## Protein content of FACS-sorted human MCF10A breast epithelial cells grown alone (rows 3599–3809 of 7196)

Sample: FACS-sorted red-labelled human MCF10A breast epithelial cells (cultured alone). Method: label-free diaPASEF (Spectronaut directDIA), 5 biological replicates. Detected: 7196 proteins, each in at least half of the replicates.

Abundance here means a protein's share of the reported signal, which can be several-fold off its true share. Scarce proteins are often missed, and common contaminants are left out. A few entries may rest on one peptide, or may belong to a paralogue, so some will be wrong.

GNB4 (Guanine nucleotide-binding protein subunit beta-4): 29 ppm; CDC42EP1 (Cdc42 effector protein 1): 29 ppm; CHMP4A (Charged multivesicular body protein 4a): 29 ppm; GTF3C4 (General transcription factor 3C polypeptide 4): 29 ppm; MTMR1 (Phosphatidylinositol-3-phosphate phosphatase MTMR1): 29 ppm; SPOUT1 (28S rRNA (uridine-N(3))-methyltransferase): 29 ppm; VEPH1 (Ventricular zone-expressed PH domain-containing protein homolog 1): 29 ppm; POLR2H (DNA-directed RNA polymerases I, II, and III subunit RPABC3): 29 ppm; CYSTM1 (Cysteine-rich and transmembrane domain-containing protein 1): 29 ppm; ACYP1 (Acylphosphatase-1): 29 ppm; INTS1 (Integrator complex subunit 1): 29 ppm; DOLPP1 (Dolichyldiphosphatase 1): 29 ppm; NELFE (Negative elongation factor E): 29 ppm; POLR2F (DNA-directed RNA polymerases I, II, and III subunit RPABC2): 29 ppm; ATPAF2 (ATP synthase mitochondrial F1 complex assembly factor 2): 29 ppm; TRMT61A (tRNA (adenine(58)-N(1))-methyltransferase catalytic subunit TRMT61A): 29 ppm; PPP3R1 (Calcineurin subunit B type 1): 29 ppm; HEATR3 (HEAT repeat-containing protein 3): 29 ppm; MECP2 (Methyl-CpG-binding protein 2): 29 ppm; PDPK1 (3-phosphoinositide-dependent protein kinase 1): 29 ppm; ECI1 (Enoyl-CoA delta isomerase 1, mitochondrial): 29 ppm; PYCR1 (Pyrroline-5-carboxylate reductase 1, mitochondrial): 29 ppm; DAGLB (Diacylglycerol lipase-beta): 29 ppm; STAMBP (STAM-binding protein): 29 ppm; NECAP2 (Adaptin ear-binding coat-associated protein 2): 29 ppm; YBX1 (Y-box-binding protein 1): 29 ppm; ADD2 (Beta-adducin): 29 ppm.
SCRN2 (Secernin-2): 29 ppm; ZCCHC8 (Zinc finger CCHC domain-containing protein 8): 29 ppm; KYAT1 (Kynurenine--oxoglutarate transaminase 1): 29 ppm; PEF1 (Peflin): 29 ppm; AKAP13 (A-kinase anchor protein 13): 29 ppm; GPATCH4 (G patch domain-containing protein 4): 29 ppm; EOGT (EGF domain-specific O-linked N-acetylglucosamine transferase): 29 ppm; WDFY1 (WD repeat and FYVE domain-containing protein 1): 28 ppm; RARS2 (Probable arginine--tRNA ligase, mitochondrial): 28 ppm; PRPF38A (Pre-mRNA-splicing factor 38A): 28 ppm; ATP6V1G1 (V-type proton ATPase subunit G 1): 28 ppm; TTC19 (Tetratricopeptide repeat protein 19, mitochondrial): 28 ppm; ANO10 (Anoctamin-10): 28 ppm; RPTOR (Regulatory-associated protein of mTOR): 28 ppm; CHMP6 (Charged multivesicular body protein 6): 28 ppm; NGDN (Neuroguidin): 28 ppm; DYM (Dymeclin): 28 ppm; ATG5 (Autophagy protein 5): 28 ppm; MET (Hepatocyte growth factor receptor): 28 ppm; UROD (Uroporphyrinogen decarboxylase): 28 ppm; ALG3 (Dol-P-Man:Man(5)GlcNAc(2)-PP-Dol alpha-1,3-mannosyltransferase): 28 ppm; TIA1 (Cytotoxic granule associated RNA binding protein TIA1): 28 ppm; BABAM2 (BRISC and BRCA1-A complex member 2): 28 ppm; APOL2 (Apolipoprotein L2): 28 ppm; SGSH (N-sulphoglucosamine sulphohydrolase): 28 ppm; IRF2BP2 (Interferon regulatory factor 2-binding protein 2): 28 ppm; MT-ND4 (NADH-ubiquinone oxidoreductase chain 4): 28 ppm.
TNFRSF10B (Tumor necrosis factor receptor superfamily member 10B): 28 ppm; DMAP1 (DNA methyltransferase 1-associated protein 1): 28 ppm; TMEM181 (Transmembrane protein 181): 28 ppm; STK11IP (Serine/threonine-protein kinase 11-interacting protein): 28 ppm; VPS51 (Vacuolar protein sorting-associated protein 51 homolog): 28 ppm; DIP2A (Disco-interacting protein 2 homolog A): 28 ppm; PPP1R14B (Protein phosphatase 1 regulatory subunit 14B): 28 ppm; PIGU (GPI-anchor transamidase component PIGU): 28 ppm; RAB9A (Ras-related protein Rab-9A): 28 ppm; IRAK4 (Interleukin-1 receptor-associated kinase 4): 28 ppm; ACOX1 (Peroxisomal acyl-coenzyme A oxidase 1): 28 ppm; RTL8C (Retrotransposon Gag-like protein 8C): 28 ppm; VPS18 (Vacuolar protein sorting-associated protein 18 homolog): 28 ppm; APOBEC3C (DNA dC->dU-editing enzyme APOBEC-3C): 28 ppm; VTI1B (Vesicle transport through interaction with t-SNAREs homolog 1B): 28 ppm; SELENOO (Protein adenylyltransferase SelO, mitochondrial): 28 ppm; BAX (Apoptosis regulator BAX): 28 ppm; OSBPL3 (Oxysterol-binding protein-related protein 3): 28 ppm; SPTLC2 (Serine palmitoyltransferase 2): 28 ppm; WDR7 (WD repeat-containing protein 7): 28 ppm; MED20 (Mediator of RNA polymerase II transcription subunit 20): 28 ppm; NFYC (Nuclear transcription factor Y subunit gamma): 28 ppm; MGME1 (Mitochondrial genome maintenance exonuclease 1): 28 ppm; ARHGEF3 (Rho guanine nucleotide exchange factor 3): 28 ppm; SLC25A17 (Peroxisomal membrane protein PMP34): 28 ppm; XAB2 (Pre-mRNA-splicing factor SYF1): 28 ppm; SLMAP (Sarcolemmal membrane-associated protein): 28 ppm.
RPS6KB1 (Ribosomal protein S6 kinase beta-1): 28 ppm; SPAST (Spastin): 28 ppm; U2AF2 (Splicing factor U2AF 65 kDa subunit): 28 ppm; RIOX1 (Ribosomal oxygenase 1): 28 ppm; SCLY (Selenocysteine lyase): 28 ppm; RBBP7 (Histone-binding protein RBBP7): 28 ppm; SCAF11 (Protein SCAF11): 28 ppm; APBA3 (Amyloid-beta A4 precursor protein-binding family A member 3): 28 ppm; PTDSS2 (Phosphatidylserine synthase 2): 28 ppm; ZFYVE19 (Abscission/NoCut checkpoint regulator): 28 ppm; GPR89A/GPR89B (Golgi pH regulator A): 28 ppm; MRPL42 (Large ribosomal subunit protein mL42): 28 ppm; MTARC2 (Mitochondrial amidoxime reducing component 2): 28 ppm; OSBPL9 (Oxysterol-binding protein-related protein 9): 28 ppm; STARD3NL (STARD3 N-terminal-like protein): 28 ppm; ARPIN (Arpin): 28 ppm; MYD88 (Myeloid differentiation primary response protein MyD88): 28 ppm; ACTR10 (Actin-related protein 10): 28 ppm; STX8 (Syntaxin-8): 28 ppm; TSC22D1 (TSC22 domain family protein 1): 27 ppm; TOR1A (Torsin-1A): 27 ppm; TAMM41 (Phosphatidate cytidylyltransferase, mitochondrial): 27 ppm; ARRDC1 (Arrestin domain-containing protein 1): 27 ppm; DDB2 (DNA damage-binding protein 2): 27 ppm; GOLGA4 (Golgin subfamily A member 4): 27 ppm; WDR13 (WD repeat-containing protein 13): 27 ppm; AIDA (Axin interactor, dorsalization-associated protein): 27 ppm.
FLVCR1 (Choline/ethanolamine transporter FLVCR1): 27 ppm; RXRA (Retinoic acid receptor RXR-alpha): 27 ppm; TMEM30A (Cell cycle control protein 50A): 27 ppm; NSUN5 (28S rRNA (cytosine-C(5))-methyltransferase): 27 ppm; WRAP73 (WD repeat-containing protein WRAP73): 27 ppm; PLGRKT (Plasminogen receptor (KT)): 27 ppm; FOCAD (Focadhesin): 27 ppm; COX15 (Heme A synthase COX15): 27 ppm; UBAP2 (Ubiquitin-associated protein 2): 27 ppm; PITPNC1 (Cytoplasmic phosphatidylinositol transfer protein 1): 27 ppm; MTO1 (5-taurinomethyluridine-[tRNA] synthase subunit MTO1, mitochondrial): 27 ppm; DCTPP1 (dCTP pyrophosphatase 1): 27 ppm; SPTLC1 (Serine palmitoyltransferase 1): 27 ppm; FOXK2 (Forkhead box protein K2): 27 ppm; CASP7 (Caspase-7): 27 ppm; CPSF4 (Cleavage and polyadenylation specificity factor subunit 4): 27 ppm; PRKCI (Protein kinase C iota type): 27 ppm; UIMC1 (BRCA1-A complex subunit RAP80): 27 ppm; ZC3H4 (Zinc finger CCCH domain-containing protein 4): 27 ppm; MAGED2 (Melanoma-associated antigen D2): 27 ppm; PLD2 (Phospholipase D2): 27 ppm; MTG1 (Mitochondrial ribosome-associated GTPase 1): 27 ppm; MSRA (Mitochondrial peptide methionine sulfoxide reductase): 27 ppm; SPNS1 (Protein spinster homolog 1): 27 ppm; TIMMDC1 (Complex I assembly factor TIMMDC1, mitochondrial): 27 ppm; THOC7 (THO complex subunit 7): 27 ppm; ORC4 (Origin recognition complex subunit 4): 27 ppm.
DPCD (Protein DPCD): 27 ppm; TIMM17B (Mitochondrial import inner membrane translocase subunit Tim17-B): 27 ppm; HOOK1 (Protein Hook homolog 1): 27 ppm; ZNF675 (Zinc finger protein 675): 27 ppm; KDM2B (Lysine-specific demethylase 2B): 27 ppm; NAA35 (N-alpha-acetyltransferase 35, NatC auxiliary subunit): 27 ppm; KIF3A (Kinesin-like protein KIF3A): 27 ppm; ESRP2 (Epithelial splicing regulatory protein 2): 27 ppm; CD82 (CD82 antigen): 27 ppm; DDX31 (ATP-dependent DNA helicase DDX31): 27 ppm; NECAP1 (Adaptin ear-binding coat-associated protein 1): 27 ppm; STAT5B (Signal transducer and activator of transcription 5B): 27 ppm; UQCRH (Cytochrome b-c1 complex subunit 6, mitochondrial): 27 ppm; DEGS1 (Sphingolipid delta(4)-desaturase DES1): 27 ppm; MTSS2 (Protein MTSS 2): 27 ppm; PPHLN1 (Periphilin-1): 27 ppm; SUPT4H1 (Transcription elongation factor SPT4): 27 ppm; CORO2A (Coronin-2A): 27 ppm; COG8 (Conserved oligomeric Golgi complex subunit 8): 27 ppm; WDR33 (pre-mRNA 3' end processing protein WDR33): 27 ppm; TOM1L1 (TOM1-like protein 1): 27 ppm; UBE4A (Ubiquitin conjugation factor E4 A): 27 ppm; POLR3F (DNA-directed RNA polymerase III subunit RPC6): 27 ppm; FBXW11 (F-box/WD repeat-containing protein 11): 27 ppm; COQ7 (NADPH-dependent 3-demethoxyubiquinone 3-hydroxylase, mitochondrial): 27 ppm; CHMP5 (Charged multivesicular body protein 5): 27 ppm; CUSTOS (Protein CUSTOS): 27 ppm.
GTF3C5 (General transcription factor 3C polypeptide 5): 27 ppm; SLC16A7 (Monocarboxylate transporter 2): 27 ppm; TMEM184C (Transmembrane protein 184C): 27 ppm; MMAA (Methylmalonic aciduria type A protein, mitochondrial): 26 ppm; FAM83B (Protein FAM83B): 26 ppm; HYPK (Huntingtin-interacting protein K): 26 ppm; DNAJC17 (DnaJ homolog subfamily C member 17): 26 ppm; NAT14 (Probable N-acetyltransferase 14): 26 ppm; SLC11A2 (Natural resistance-associated macrophage protein 2): 26 ppm; RNASEH2A (Ribonuclease H2 subunit A): 26 ppm; SZRD1 (SUZ RNA-binding domain-containing): 26 ppm; CTSA (Lysosomal protective protein): 26 ppm; RBMXL1 (RNA binding motif protein, X-linked-like-1): 26 ppm; NDUFAF5 (Arginine-hydroxylase NDUFAF5, mitochondrial): 26 ppm; DSG4 (Desmoglein-4): 26 ppm; HGSNAT (Heparan-alpha-glucosaminide N-acetyltransferase): 26 ppm; ANKRD29 (Ankyrin repeat domain-containing protein 29): 26 ppm; NUBP1 (Cytosolic Fe-S cluster assembly factor NUBP1): 26 ppm; NUDCD3 (NudC domain-containing protein 3): 26 ppm; TMEM230 (Transmembrane protein 230): 26 ppm; SMN1 (Survival motor neuron protein): 26 ppm; FADS1 (Acyl-CoA (8-3)-desaturase): 26 ppm; CYP4X1 (Cytochrome P450 4X1): 26 ppm; PTP4A2 (Protein tyrosine phosphatase type IVA 2): 26 ppm; DIS3L2 (DIS3-like exonuclease 2): 26 ppm; AGPAT2 (1-acyl-sn-glycerol-3-phosphate acyltransferase beta): 26 ppm; GRAMD1A (Protein Aster-A): 26 ppm.
PLPP2 (Phospholipid phosphatase 2): 26 ppm; DNAAF5 (Dynein axonemal assembly factor 5): 26 ppm; GNL3L (Guanine nucleotide-binding protein-like 3-like protein): 26 ppm; PDXP (Chronophin): 26 ppm; CDKAL1 (Threonylcarbamoyladenosine tRNA methylthiotransferase): 26 ppm; TXNDC12 (Thioredoxin domain-containing protein 12): 26 ppm; NAGA (Alpha-N-acetylgalactosaminidase): 26 ppm; LGALSL (Galectin-related protein): 26 ppm; KCT2 (Keratinocyte-associated transmembrane protein 2): 26 ppm; GABPA (GA-binding protein alpha chain): 26 ppm; ATP5IF1 (ATPase inhibitor, mitochondrial): 26 ppm; SYAP1 (Synapse-associated protein 1): 26 ppm; PROCR (Endothelial protein C receptor): 26 ppm; C1orf122 (Uncharacterized protein C1orf122): 26 ppm; STK39 (STE20/SPS1-related proline-alanine-rich protein kinase): 26 ppm; POLR1F (DNA-directed RNA polymerase I subunit RPA43): 26 ppm; DPH1 (2-(3-amino-3-carboxypropyl)histidine synthase subunit 1): 26 ppm; ATP2C1 (Calcium-transporting ATPase type 2C member 1): 26 ppm; RPS6KA5 (Ribosomal protein S6 kinase alpha-5): 26 ppm; NACC1 (Nucleus accumbens-associated protein 1): 26 ppm; RIOX2 (Ribosomal oxygenase 2): 26 ppm; VPS13A (Intermembrane lipid transfer protein VPS13A): 26 ppm.